Proteasome subunit alpha type (LOC100795748), Glycine max

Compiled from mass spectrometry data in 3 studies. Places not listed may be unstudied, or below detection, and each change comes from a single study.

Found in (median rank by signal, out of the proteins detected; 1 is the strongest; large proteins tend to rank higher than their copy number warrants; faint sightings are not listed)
tofu | no. 220 of 1300 (1 study)
leaf (Glycine max with Tetranychus urticae) | no. 420 of 840 (1 study)
root | no. 3700 of 5500 (1 study)